Title: Ak3 (GTP:AMP phosphotransferase, mitochondrial), Drosophila melanogaster

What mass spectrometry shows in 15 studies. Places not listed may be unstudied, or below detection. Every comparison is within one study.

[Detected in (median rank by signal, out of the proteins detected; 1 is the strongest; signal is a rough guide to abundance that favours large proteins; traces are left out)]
testis [rank 300 of 5700 (1 study)]
female reproductive tract [rank 500 of 1700 (1 study)]
head [rank 870 of 4600 (4 studies, 620 to 1900)]
flight muscle [rank 630 of 2200 (1 study)]
midgut [rank 860 of 2400 (1 study)]
prepupa [rank 1500 of 6900 (1 study)]
larva [rank 1400 of 5100 (2 studies, 510 to 2400)]
whole body [rank 1300 of 3100 (3 studies, 590 to 1300)]
male accessory gland [rank 1000 of 1500 (1 study)]

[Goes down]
germ-free vs conventionally reared, in whole Drosophila melanogaster flies: 2x (n=3)

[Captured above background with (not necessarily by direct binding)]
Golgi Mgat2-TurboID vs cytosolic V5-TurboID labeling, in NeutrAvidin pull-downs of biotinylated proteins from fat body of Drosophila melanogaster larvae 6 h after wing imaginal disc ablation: 4.5x (n=3)
ER BirA*G3-ER vs cytosolic V5-TurboID labeling, in NeutrAvidin pull-downs of biotinylated proteins from fat body of Drosophila melanogaster larvae 6 h after wing imaginal disc ablation: 4.1x (n=3)
Golgi Mgat2-TurboID vs cytosolic V5-TurboID labeling, in NeutrAvidin pull-downs of biotinylated proteins from fat body of Drosophila melanogaster larvae 0 h after wing imaginal disc ablation: 2.5x (n=3)
ER BirA*G3-ER vs cytosolic V5-TurboID labeling, in NeutrAvidin pull-downs of biotinylated proteins from fat body of Drosophila melanogaster larvae 0 h after wing imaginal disc ablation: 2.2x (n=3)
formaldehyde crosslinked vs non-crosslinked, in oligo-dT polyA+ RNA pull-downs from Drosophila S2 cells: quantified only in FA (n=3)

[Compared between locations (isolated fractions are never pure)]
jump muscle vs flight muscle, in Drosophila melanogaster: 2.4x lower (n=2)